**Saccharomyces cerevisiae Adenylosuccinate lyase (ADE13) [Q05911]**

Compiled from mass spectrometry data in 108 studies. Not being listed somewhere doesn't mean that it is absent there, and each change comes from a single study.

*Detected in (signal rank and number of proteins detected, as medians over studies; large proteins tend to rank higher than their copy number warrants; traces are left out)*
cultured cells: rank 290 of 2800 (93 studies, middle half 180 to 420)
meiotic cells: rank 370 of 2600 (1 study)
colonies: rank 500 of 2500 (1 study)
yeast bread (Triticum aestivum with Saccharomyces cerevisiae): rank 810 of 1400 (1 study)

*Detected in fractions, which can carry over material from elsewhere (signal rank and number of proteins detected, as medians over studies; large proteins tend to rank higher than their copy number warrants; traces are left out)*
cultured cells, soluble fraction: rank 250 of 2200 (4 studies, 190 to 480)
cultured cells, vacuoles: rank 210 of 1200 (3 studies, 180 to 550)
cultured cells, cytosol: rank 430 of 2600 (1 study)
cultured cells, monosome fraction F1: rank 270 of 1000 (1 study)
cultured cells, mitochondria: rank 570 of 4100 (1 study)
cultured cells, chromatin: rank 820 of 4600 (1 study)
cultured cells, crude membranes: rank 770 of 3500 (1 study)
cultured cells, nucleus: rank 790 of 3400 (1 study)
cultured cells, insoluble fraction: rank 870 of 3000 (2 studies, 820 to 930)

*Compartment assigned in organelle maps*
cytosol: yeast cells

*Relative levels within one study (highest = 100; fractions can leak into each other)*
fractions of cultured cells: whole 100, crude membranes 27, ER membranes, Rtn1 immunoisolation 17, carbonate-washed membranes 6
fractions of cultured cells: 100 kDa filter retentate 100, 50 kDa filter retentate 16
fractions of cultured cells: cytosol 100, 3,000 g pellet 25, 1,000 g pellet 23, 78,000 g pellet 21, down to 6,000 g pellet 19

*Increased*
NatA knockout vs wild type, both grown on glycerol [BY4741 yeast cells]: 2.2× (n=3)
Hsf1 depletion with Msn2/Msn4 deletion vs wild type, at 37 °C for 60 min [Saccharomyces cerevisiae cells]: 1.6× (n=3)
prior heat shock vs no heat shock, 1 h glucose starvation [haploid Saccharomyces cerevisiae cells grown in SCD medium]: 1.8× (n=4)

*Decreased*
nitrogen limitation (C/N 50) vs carbon limitation [Saccharomyces cerevisiae chemostat cultures at dilution rate 0.2 per hour]: 1.3× (n=2)

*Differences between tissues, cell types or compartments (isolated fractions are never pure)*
Elo3-isolated ER membranes vs whole cell lysate [Saccharomyces cerevisiae cells expressing Elo3 bait grown in SCD complete medium]: 3.8× lower (n=3)
Rtn1-isolated ER membranes vs whole cell lysate [Saccharomyces cerevisiae cells expressing Rtn1 bait grown in SCD complete medium]: 3.8× lower (n=3)

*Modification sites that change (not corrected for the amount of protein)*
T239 phosphorylation (Q05911): nitrogen starvation vs exponential growth, wild type [Saccharomyces cerevisiae wild-type cells grown in synthetic dextrose complete medium]: 1.5× lower (n=6)